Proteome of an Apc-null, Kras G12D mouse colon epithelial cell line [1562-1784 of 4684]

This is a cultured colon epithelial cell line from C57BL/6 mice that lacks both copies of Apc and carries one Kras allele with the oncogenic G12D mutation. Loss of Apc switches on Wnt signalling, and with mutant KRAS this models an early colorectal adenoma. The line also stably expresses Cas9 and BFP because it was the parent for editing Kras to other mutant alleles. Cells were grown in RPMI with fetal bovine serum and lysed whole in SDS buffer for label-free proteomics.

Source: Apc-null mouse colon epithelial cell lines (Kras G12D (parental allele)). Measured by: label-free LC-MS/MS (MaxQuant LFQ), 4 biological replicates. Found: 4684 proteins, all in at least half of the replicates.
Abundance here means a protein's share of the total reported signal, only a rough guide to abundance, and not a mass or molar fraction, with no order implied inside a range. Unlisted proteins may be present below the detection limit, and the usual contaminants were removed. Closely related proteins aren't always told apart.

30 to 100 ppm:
• Acads (Short-chain specific acyl-CoA dehydrogenase, mitochondrial)
• Adk (Adenosine kinase)
• Afg2a (ATPase family gene 2 protein homolog A)
• Anapc1 (Anaphase-promoting complex subunit 1)
• Anapc7 (Anaphase-promoting complex subunit 7)
• Ankle2 (Ankyrin repeat and LEM domain-containing protein 2)
• Apool (MICOS complex subunit Mic27)
• Arfgap2 (ADP-ribosylation factor GTPase-activating protein 2)
• Arih1 (E3 ubiquitin-protein ligase ARIH1)
• Arl1 (ADP-ribosylation factor-like protein 1)
• Arl2 (ADP-ribosylation factor-like protein 2)
• Arpc5l (Actin-related protein 2/3 complex subunit 5-like protein)
• Atad3a (ATPase family AAA domain-containing protein 3A)
• Atp1b3 (Sodium/potassium-transporting ATPase subunit beta-3)
• Atp6ap1 (V-type proton ATPase subunit S1)
• Atp6v1h (V-type proton ATPase subunit H)
• Bak1 (Bcl-2 homologous antagonist/killer)
• Baz1a (Bromodomain adjacent to zinc finger domain protein 1A)
• Bclaf1 (Bcl-2-associated transcription factor 1)
• Bicd2 (Protein bicaudal D homolog 2)
• Carmil1 (F-actin-uncapping protein LRRC16A)
• Casp8 (Caspase-8)
• Cbl (E3 ubiquitin-protein ligase CBL)
• Ccar1 (Cell division cycle and apoptosis regulator protein 1)
• Ccnb1 (G2/mitotic-specific cyclin-B1)
• Cdc23 (Cell division cycle protein 23 homolog)
• Cdkn2aip (CDKN2A-interacting protein)
• Cgnl1 (Cingulin-like protein 1)
• Copg2 (Coatomer subunit gamma-2)
• Cpox (Oxygen-dependent coproporphyrinogen-III oxidase, mitochondrial)
• Crlf3 (Cytokine receptor-like factor 3)
• Cul4a (Cullin-4A)
• Ddx56 (Probable ATP-dependent RNA helicase DDX56)
• Dhx30 (ATP-dependent RNA helicase DHX30)
• Dhx36 (ATP-dependent DNA/RNA helicase DHX36)
• Diaph1 (Protein diaphanous homolog 1)
• Dimt1 (Dimethyladenosine transferase)
• Dsg2 (Desmoglein-2)
• Efhd2 (EF-hand domain-containing protein D2)
• Efl1 (Elongation factor-like GTPase 1)
• Eif2b5 (Translation initiation factor eIF2B subunit epsilon)
• Eps8 (Epidermal growth factor receptor kinase substrate 8)
• Ercc6l (DNA excision repair protein ERCC-6-like)
• Ethe1 (Persulfide dioxygenase ETHE1, mitochondrial)
• Fam98a (Protein FAM98A)
• Fv4 (MLV-related proviral Env polyprotein)
• Gapvd1 (GTPase-activating protein and VPS9 domain-containing protein 1)
• Gatad2a (Transcriptional repressor p66 alpha)
• Gatad2b (Transcriptional repressor p66-beta)
• Gcc2 (GRIP and coiled-coil domain-containing protein 2)
• Get4 (Golgi to ER traffic protein 4 homolog)
• Gfus (GDP-L-fucose synthase)
• Gipc2 (PDZ domain-containing protein GIPC2)
• Gm2a (Ganglioside GM2 activator)
• Gnas (Guanine nucleotide-binding protein G(s) subunit alpha isoforms short)
• Gnl3 (Guanine nucleotide-binding protein-like 3)
• Hbs1l (HBS1-like protein)
• Hmbs (Porphobilinogen deaminase)
• Hmgn1 (Non-histone chromosomal protein HMG-14)
• Hmgn5 (High mobility group nucleosome-binding domain-containing protein 5)
• Hmox1 (Heme oxygenase 1)
• Hnrnph2 (Heterogeneous nuclear ribonucleoprotein H2)
• Hpcal1 (Hippocalcin-like protein 1)
• Hspbap1 (HSPB1-associated protein 1)
• Igbp1 (Immunoglobulin-binding protein 1)
• Kgd4 (Alpha-ketoglutarate dehydrogenase component 4)
• Kif20b (Kinesin-like protein KIF20B)
• Kif2a (Kinesin-like protein KIF2A)
• Kif2c (Kinesin-like protein KIF2C)
• Klhdc4 (Kelch domain-containing protein 4)
• Lamtor1 (Ragulator complex protein LAMTOR1)
• Lmnb2 (Lamin-B2)
• Lnpk (Endoplasmic reticulum junction formation protein lunapark)
• Luc7l3 (Luc7-like protein 3)
• Lypla1 (Acyl-protein thioesterase 1)
• Lypla2 (Acyl-protein thioesterase 2)
• M6pr (Cation-dependent mannose-6-phosphate receptor)
• Map4k5 (Mitogen-activated protein kinase kinase kinase kinase 5)
• Mapk3 (Mitogen-activated protein kinase 3)
• Mat2b (Methionine adenosyltransferase 2 subunit beta)
• Mavs (Mitochondrial antiviral-signaling protein)
• Mbnl1 (Muscleblind-like protein 1)
• Mcam (Cell surface glycoprotein MUC18)
• Mcts1 (Malignant T-cell-amplified sequence 1)
• Mdc1 (Mediator of DNA damage checkpoint protein 1)
• Metap1 (Methionine aminopeptidase 1)
• Mllt11 (Protein AF1q)
• Mthfd2 (Bifunctional methylenetetrahydrofolate dehydrogenase/cyclohydrolase, mitochondrial)
• Mvd (Diphosphomevalonate decarboxylase)
• Myo9b (Unconventional myosin-IXb)
• Naxe (NAD(P)H-hydrate epimerase)
• Nedd4l (E3 ubiquitin-protein ligase NEDD4-like)
• Nedd8 (Ubiquitin-like protein NEDD8)
• Nhlrc2 (NHL repeat-containing protein 2)
• Nhp2 (H/ACA ribonucleoprotein complex subunit 2)
• Nol10 (Nucleolar protein 10)
• Nol6 (Nucleolar protein 6)
• Nop16 (Nucleolar protein 16)
• Nsdhl (Sterol-4-alpha-carboxylate 3-dehydrogenase, decarboxylating)
• Nup188 (Nucleoporin NUP188)
• Nup50 (Nuclear pore complex protein Nup50)
• Nup88 (Nuclear pore complex protein Nup88)
• Oxsr1 (Serine/threonine-protein kinase OSR1)
• Pacsin3 (Protein kinase C and casein kinase II substrate protein 3)
• Papss1 (Bifunctional 3'-phosphoadenosine 5'-phosphosulfate synthase 1)
• Pcmt1 (Protein-L-isoaspartate(D-aspartate) O-methyltransferase)
• Pex14 (Peroxisomal membrane protein PEX14)
• Pfkp (ATP-dependent 6-phosphofructokinase, platelet type)
• Phip (PH-interacting protein)
• Pkn2 (Serine/threonine-protein kinase N2)
• Pkp3 (Plakophilin-3)
• Plekha2 (Pleckstrin homology domain-containing family A member 2)
• Plp2 (Proteolipid protein 2)
• Pola2 (DNA polymerase alpha subunit B)
• Polr1c (DNA-directed RNA polymerases I and III subunit RPAC1)
• Polr2c (DNA-directed RNA polymerase II subunit RPB3)
• Polr2h (DNA-directed RNA polymerases I, II, and III subunit RPABC3)
• Ppp1r13l (RelA-associated inhibitor)
• Ppp2r5c (Serine/threonine-protein phosphatase 2A 56 kDa regulatory subunit gamma isoform)
• Ppp3ca (Protein phosphatase 3 catalytic subunit alpha)
• Ppp5c (Serine/threonine-protein phosphatase 5)
• Ppp6c (Serine/threonine-protein phosphatase 6 catalytic subunit)
• Prkaa1 (5'-AMP-activated protein kinase catalytic subunit alpha-1)
• Prpsap2 (Phosphoribosyl pyrophosphate synthase-associated protein 2)
• Psme1 (Proteasome activator complex subunit 1)
• Psmg1 (Proteasome assembly chaperone 1)
• Psph (Phosphoserine phosphatase)
• Ptcd3 (Small ribosomal subunit protein mS39)
• Ptk7 (Inactive tyrosine-protein kinase 7)
• Pus1 (Pseudouridylate synthase 1 homolog)
• Pwp2 (Periodic tryptophan protein 2 homolog)
• Rab25 (Ras-related protein Rab-25)
• Rab5a (Ras-related protein Rab-5A)
• Rad23a (UV excision repair protein RAD23 homolog A)
• Rad50 (DNA repair protein RAD50)
• Rbm10 (RNA-binding protein 10)
• Rbm15 (RNA-binding protein 15)
• Rbm17 (Splicing factor 45)
• Rbm19 (Probable RNA-binding protein 19)
• Rbm28 (RNA-binding protein 28)
• Rbms1 (RNA-binding motif, single-stranded-interacting protein 1)
• Rbpj (Recombining binding protein suppressor of hairless)
• Rfc2 (Replication factor C subunit 2)
• Rfc3 (Replication factor C subunit 3)
• Rheb (GTP-binding protein Rheb)
• Rin1 (Ras and Rab interactor 1)
• Rnmt (mRNA cap guanine-N(7) methyltransferase)
• Rock2 (Rho-associated protein kinase 2)
• Rpa2 (Replication protein A 32 kDa subunit)
• Rpp30 (Ribonuclease P protein subunit p30)
• Rps27a/Ubb/Ubc (Ubiquitin-ribosomal protein eS31 fusion protein)
• Rps29 (Small ribosomal subunit protein uS14)
• Rps6ka3 (Ribosomal protein S6 kinase alpha-3)
• Rras2 (Ras-related protein R-Ras2)
• Rrp9 (U3 small nucleolar RNA-interacting protein 2)
• Samm50 (Sorting and assembly machinery component 50 homolog)
• Sbf1 (Myotubularin-related protein 5)
• Scamp1 (Secretory carrier-associated membrane protein 1)
• Scoc (Short coiled-coil protein)
• Scp2 (Sterol carrier protein 2)
• Sec16a (Protein transport protein Sec16A)
• Sec23ip (SEC23-interacting protein)
• Sema3c (Semaphorin-3C)
• Sephs1 (Selenide, water dikinase 1)
• Setd3 (Actin-histidine N-methyltransferase)
• Sfr1 (Swi5-dependent recombination DNA repair protein 1 homolog)
• Sh3bgrl3 (SH3 domain-binding glutamic acid-rich-like protein 3)
• Skic8 (Superkiller complex protein 8)
• Slc25a11 (Mitochondrial 2-oxoglutarate/malate carrier protein)
• Slc25a12 (Electrogenic aspartate/glutamate antiporter SLC25A12, mitochondrial)
• Slc38a2 (Sodium-coupled neutral amino acid symporter 2)
• Slc7a1 (High affinity cationic amino acid transporter 1)
• Slc7a5 (Large neutral amino acids transporter small subunit 1)
• Sltm (SAFB-like transcription modulator)
• Smarcb1 (SWI/SNF-related matrix-associated actin-dependent regulator of chromatin subfamily B member 1)
• Snrpa (U1 small nuclear ribonucleoprotein A)
• Snrpg (Small nuclear ribonucleoprotein G)
• Snx6 (Sorting nexin-6)
• Sod2 (Superoxide dismutase [Mn], mitochondrial)
• Specc1 (Cytospin-B)
• Sptlc1 (Serine palmitoyltransferase 1)
• Src (Proto-oncogene tyrosine-protein kinase Src)
• Srpra (Signal recognition particle receptor subunit alpha)
• Srsf5 (Serine/arginine-rich splicing factor 5)
• Stam2 (Signal transducing adapter molecule 2)
• Strbp (Spermatid perinuclear RNA-binding protein)
• Suclg1 (Succinate--CoA ligase [ADP/GDP-forming] subunit alpha, mitochondrial)
• Syk (Tyrosine-protein kinase SYK)
• Sympk (Symplekin)
• Tbrg4 (FAST kinase domain-containing protein 4)
• Thumpd1 (THUMP domain-containing protein 1)
• Tmx1 (Thioredoxin-related transmembrane protein 1)
• Tpx2 (Targeting protein for Xklp2)
• Tsfm (Elongation factor Ts, mitochondrial)
• Tsg101 (Tumor susceptibility gene 101 protein)
• Tspan14 (Tetraspanin-14)
• Twf2 (Twinfilin-2)
• Ube2o ((E3-independent) E2 ubiquitin-conjugating enzyme UBE2O)
• Ube2v2 (Ubiquitin-conjugating enzyme E2 variant 2)
• Ubl4a (Ubiquitin-like protein 4A)
• Ubxn4 (UBX domain-containing protein 4)
• Ufd1 (Ubiquitin recognition factor in ER-associated degradation protein 1)
• Ugp2 (UTP--glucose-1-phosphate uridylyltransferase)
• Usp4 (Ubiquitin carboxyl-terminal hydrolase 4)
• Utp18 (U3 small nucleolar RNA-associated protein 18 homolog)
• Utp3 (Something about silencing protein 10)
• Utp6 (U3 small nucleolar RNA-associated protein 6 homolog)
• Vac14 (Protein VAC14 homolog)
• Vrk1 (Serine/threonine-protein kinase VRK1)
• Wasf2 (Actin-binding protein WASF2)
• Wbp2 (WW domain-binding protein 2)
• Wdr75 (WD repeat-containing protein 75)
• Wipi2 (WD repeat domain phosphoinositide-interacting protein 2)
• Wwc2 (Protein WWC2)
• Xab2 (Pre-mRNA-splicing factor SYF1)
• Xpo7 (Exportin-7)
• Yap1 (Transcriptional coactivator YAP1)
• Ythdf2 (YTH domain-containing family protein 2)
• Zc3h15 (Zinc finger CCCH domain-containing protein 15)
• Zcchc8 (Zinc finger CCHC domain-containing protein 8)
• Zmpste24 (CAAX prenyl protease 1 homolog)
• Znf326 (DBIRD complex subunit ZNF326)
• Zpr1 (Zinc finger protein ZPR1)